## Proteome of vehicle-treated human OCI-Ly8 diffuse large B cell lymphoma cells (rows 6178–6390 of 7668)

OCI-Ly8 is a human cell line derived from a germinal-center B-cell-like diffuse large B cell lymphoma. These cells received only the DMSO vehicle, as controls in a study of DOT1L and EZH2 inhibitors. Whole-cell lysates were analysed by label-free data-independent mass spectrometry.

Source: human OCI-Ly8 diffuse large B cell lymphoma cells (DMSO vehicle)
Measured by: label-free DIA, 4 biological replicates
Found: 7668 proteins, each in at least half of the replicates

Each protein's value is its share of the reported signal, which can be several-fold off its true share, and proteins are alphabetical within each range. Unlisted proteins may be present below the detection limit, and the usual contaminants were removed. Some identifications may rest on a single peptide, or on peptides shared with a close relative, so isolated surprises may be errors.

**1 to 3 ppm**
Monoacylglycerol lipase ABHD6 (ABHD6)
Short-chain specific acyl-CoA dehydrogenase, mitochondrial (ACADS)
Probable inactive tRNA-specific adenosine deaminase-like protein 3 (ADAT3)
AF4/FMR2 family member 3 (AFF3)
Protein argonaute-1 (AGO1)
Protein argonaute-3 (AGO3)
1-acyl-sn-glycerol-3-phosphate acyltransferase beta (AGPAT2)
A-kinase anchor protein 10, mitochondrial (AKAP10)
DNA oxidative demethylase ALKBH2 (ALKBH2)
Angiomotin-like protein 1 (AMOTL1)
Anaphase-promoting complex subunit 16 (ANAPC16)
Ankyrin repeat and LEM domain-containing protein 1 (ANKLE1)
AP-4 complex subunit sigma-1 (AP4S1)
AP-5 complex subunit mu-1 (AP5M1)
Amyloid beta precursor protein binding family B member 2 (APBB2)
Aprataxin and PNK-like factor (APLF)
Rho guanine nucleotide exchange factor 11 (ARHGEF11)
Rho guanine nucleotide exchange factor 12 (ARHGEF12)
ADP-ribosylation factor-like protein 5B (ARL5B)
ATPase family AAA domain-containing protein 2B (ATAD2B)
Autophagy-related protein 9A (ATG9A)
V-type proton ATPase 116 kDa subunit a 1 (ATP6V0A1)
ATR-interacting protein (ATRIP)
Bcl-2-like protein 11 (BCL2L11)
Baculoviral IAP repeat-containing protein 5 (BIRC5)
Bone morphogenetic protein receptor type-2 (BMPR2)
Bromodomain-containing protein 1 (BRD1)
Butyrophilin subfamily 3 member A3 (BTN3A3/BTN3A2/BTN3A1)
UPF0235 protein C15orf40 (C15orf40)
UPF0538 protein C2orf76 (C2orf76)
Bombesin receptor-activated protein C6orf89 (C6orf89)
CDK5 and ABL1 enzyme substrate 2 (CABLES2)
Calpain-15 (CAPN15)
Caspase recruitment domain-containing protein 6 (CARD6)
Coiled-coil domain-containing protein 71L (CCDC71L)
SLAM family member 5 (CD84)
M-phase inducer phosphatase 3 (CDC25C)
Centromere protein P (CENPP)
Centrosomal protein of 128 kDa (CEP128)
Centrosomal protein of 57 kDa (CEP57)
Ceramide synthase 4 (CERS4)
Cholinephosphotransferase 1 (CHPT1)
Cannabinoid receptor 1 (CNR1)
DNA-directed RNA polymerase III subunit RPC9 (CRCP)
Rootletin (CROCC)
Casein kinase I isoform gamma-3 (CSNK1G3)
CTD nuclear envelope phosphatase 1 (CTDNEP1)
Cytohesin-3 (CYTH3)
DDB1- and CUL4-associated factor 4 (DCAF4)
DENN domain-containing protein 11 (DENND11)
DENN domain-containing protein 4B (DENND4B)
Derlin-2 (DERL2/DERL3)
Dehydrodolichyl diphosphate synthase complex subunit DHDDS (DHDDS)
Disks large-associated protein 4 (DLGAP4)
Auxilin (DNAJC6)
Docking protein 1 (DOK1)
Transcription factor E2F8 (E2F8)
EF-hand calcium-binding domain-containing protein 14 (EFCAB14)
DNA excision repair protein ERCC-8 (ERCC8)
N-acetyltransferase ESCO2 (ESCO2)
Steroid hormone receptor ERR1 (ESRRA/ESRRB)
Fanconi anemia group A protein (FANCA)
Fanconi anemia group B protein (FANCB)
F-box only protein 28 (FBXO28)
F-box only protein 30 (FBXO30)
F-box only protein 42 (FBXO42)
FHF complex subunit HOOK interacting protein 2A (FHIP2A)
Formin-like protein 2 (FMNL2)
GA-binding protein subunit beta-2 (GABPB2)
Polypeptide N-acetylgalactosaminyltransferase 12 (GALNT12)
Ganglioside-induced differentiation-associated protein 2 (GDAP2)
GRB10-interacting GYF protein 1 (GIGYF1)
Gap junction gamma-1 protein (GJC1)
GON-4-like protein (GON4L/YY1AP1)
Protein Aster-A (GRAMD1A)
Glutamate receptor-interacting protein 1 (GRIP1)
G protein-coupled receptor kinase 3 (GRK3)
Histone deacetylase 4 (HDAC4)
HEAT repeat-containing protein 5A (HEATR5A)
HEAT repeat-containing protein 6 (HEATR6)
BLOC-3 complex member HPS1 (HPS1)
BLOC-3 complex member HPS4 (HPS4)
Iron-sulfur cluster co-chaperone protein HscB (HSCB)
Heat shock factor protein 2 (HSF2)
Interferon-induced protein 44 (IFI44)
Interferon-induced protein with tetratricopeptide repeats 3 (IFIT3)
Intraflagellar transport protein 22 homolog (IFT22)
Inhibitor of nuclear factor kappa-B kinase subunit epsilon (IKBKE)
Probable E3 ubiquitin-protein ligase IRF2BPL (IRF2BPL)
Integrin alpha-2 (ITGA2)
Influenza virus NS1A-binding protein (IVNS1ABP)
Junctional sarcoplasmic reticulum protein 1 (JSRP1)
Cysteine-rich protein 2-binding protein (KAT14)
Katanin p60 ATPase-containing subunit A1 (KATNA1/KATNAL1)
BTB/POZ domain-containing protein KCTD3 (KCTD3)
Protein KHNYN (KHNYN)
Dyslexia-associated protein KIAA0319-like protein (KIAA0319L)
Protein TALPID3 (KIAA0586)
Kinesin-like protein KIF18B (KIF18B)
Kinesin-like protein KIF1C (KIF1C)
Kelch-like protein 22 (KLHL22)
Histone-lysine N-methyltransferase 2B (KMT2B)
LysM and putative peptidoglycan-binding domain-containing protein 2 (LYSMD2)
Leucine-zipper-like transcriptional regulator 1 (LZTR1)
Endoplasmic reticulum mannosyl-oligosaccharide 1,2-alpha-mannosidase (MAN1B1)
Beta-mannosidase (MANBA)
Mitogen-activated protein kinase 12 (MAPK12)
Mitogen-activated protein kinase 13 (MAPK13)
Mitogen-activated protein kinase 6 (MAPK6/ROS1/CSF1R/…)
Mitogen-activated protein kinase 9 (MAPK9/MAPK10)
Target of rapamycin complex 2 subunit MAPKAP1 (MAPKAP1)
Microtubule-associated serine/threonine-protein kinase 3 (MAST3)
MAP3K12-binding inhibitory protein 1 (MBIP)
Membrane-bound acylglycerophosphatidylinositol O-acyltransferase MBOAT7 (MBOAT7)
DNA helicase MCM8 (MCM8)
Calcium uniporter regulatory subunit MCUb, mitochondrial (MCUB)
Midkine (MDK)
Histidine protein methyltransferase 1 homolog (METTL18)
Lactadherin (MFGE8)
Hippocampus abundant transcript-like protein 1 (MFSD14B)
Ubiquitin carboxyl-terminal hydrolase MINDY-3 (MINDY3)
MAP kinase-interacting serine/threonine-protein kinase 1 (MKNK1)
Max-like protein X (MLX)
M-phase phosphoprotein 9 (MPHOSPH9)
Mitochondrial peptide methionine sulfoxide reductase (MSRA)
Myb-related protein B (MYBL2)
Alpha-N-acetylgalactosaminidase (NAGA)
Neutrophil cytosol factor 2 (NCF2)
Natural cytotoxicity triggering receptor 3 ligand 1 (NCR3LG1)
Arginine-hydroxylase NDUFAF5, mitochondrial (NDUFAF5)
NF-kappa-B inhibitor-interacting Ras-like protein 2 (NKIRAS2)
GATOR1 complex protein NPRL3 (NPRL3)
Oxysterol-binding protein-related protein 7 (OSBPL7)
Oxidoreductase NAD-binding domain-containing protein 1 (OXNAD1)
Partitioning defective 6 homolog alpha (PARD6A)
High affinity 3',5'-cyclic-AMP phosphodiesterase 7A (PDE7A)
PDZ domain-containing protein 8 (PDZD8)
Period circadian protein homolog 3 (PER3)
Prefoldin subunit 5 (PFDN5)
Peptidase inhibitor 15 (PI15)
E3 SUMO-protein ligase PIAS4 (PIAS4)
Progesterone-induced-blocking factor 1 (PIBF1)
Plasminogen receptor (KT) (PLGRKT)
Phorbol-12-myristate-13-acetate-induced protein 1 (PMAIP1)
Arginine/serine-rich protein PNISR (PNISR)
Centrosomal protein POC5 (POC5)
DNA-directed DNA/RNA polymerase mu (POLM)
DNA-directed RNA polymerase III subunit RPC7-like (POLR3GL)
Receptor-type tyrosine-protein phosphatase epsilon (PTPRE)
Securin (PTTG1/PTTG2)
Ras-related protein Rab-3A (RAB3A)
Ran guanine nucleotide release factor (RANGRF)
Probable RNA-binding protein 18 (RBM18)
Rabenosyn-5 (RBSN)
RING finger and CHY zinc finger domain-containing protein 1 (RCHY1)
REST corepressor 2 (RCOR2)
Reticulophagy regulator 2 (RETREG2)
E3 ubiquitin-protein ligase RLIM (RLIM)
E3 ubiquitin-protein ligase RNF10 (RNF10)
E3 ubiquitin-protein ligase RNF187 (RNF187)
E3 ubiquitin-protein ligase RNF34 (RNF34)
Sacsin (SACS)
Secernin-3 (SCRN3)
Serologically defined colon cancer antigen 8 (SDCCAG8)
SEC14-like protein 1 (SEC14L1)
Sestrin-3 (SESN3)
Suppressor of IKBKE 1 (SIKE1)
Solute carrier family 12 member 4 (SLC12A4/SLC12A6)
Zinc transporter ZIP1 (SLC39A1)
Sodium- and chloride-dependent taurine transporter (SLC6A6)
Structure-specific endonuclease subunit SLX4 (SLX4)
Guanine nucleotide exchange protein SMCR8 (SMCR8)
SNARE-associated protein Snapin (SNAPIN)
Beta-synuclein (SNCB)
Sorting nexin-13 (SNX13)
Sorting nexin-18 (SNX18)
Transcription factor Sp1 (SP1)
Spermatogenesis-associated protein 13 (SPATA13)
SPRY domain-containing protein 3 (SPRYD3)
Sterol regulatory element-binding protein 2 (SREBF2)
Serine/threonine-protein kinase 25 (STK25)
Sulfotransferase 1A1 (SULT1A1)
STAGA complex 65 subunit gamma (SUPT7L)
Transcription initiation factor TFIID subunit 3 (TAF3)
Threonine--tRNA ligase 2, cytoplasmic (TARS3)
Transcription elongation factor A protein-like 4 (TCEAL4/TCEAL2)
Trichoplein keratin filament-binding protein (TCHP)
Transcriptional enhancer factor TEF-3 (TEAD4)
Treslin (TICRR)
Transmembrane 9 superfamily member 1 (TM9SF1)
Bax inhibitor 1 (TMBIM6)
Transmembrane protein 106A (TMEM106A)
Transmembrane protein 222 (TMEM222)
Protein O-mannosyl-transferase TMTC3 (TMTC3)
Transient receptor potential cation channel subfamily M member 2 (TRPM2)
Tubulin beta-6 chain (TUBB6)
Thioredoxin, mitochondrial (TXN2)
E3 ubiquitin-protein ligase E3D (UBE3D)
E3 ubiquitin-protein ligase UBR1 (UBR1)
Ubiquitin carboxyl-terminal hydrolase 11 (USP11)
Ubiquitin carboxyl-terminal hydrolase 38 (USP38)
Wolframin (WFS1)
YY1-associated factor 2 (YAF2)
Zinc finger and BTB domain-containing protein 2 (ZBTB2)
Zinc finger and BTB domain-containing protein 48 (ZBTB48)
Zinc finger CCCH domain-containing protein 3 (ZC3H3)
Palmitoyltransferase ZDHHC17 (ZDHHC17)
AN1-type zinc finger protein 5 (ZFAND5)
Zinc finger protein 121 (ZNF121)
Zinc finger protein 417 (ZNF417/ZNF587)
Zinc finger protein 740 (ZNF740)
Zinc finger protein 845 (ZNF845)
Zinc finger protein 865 (ZNF865)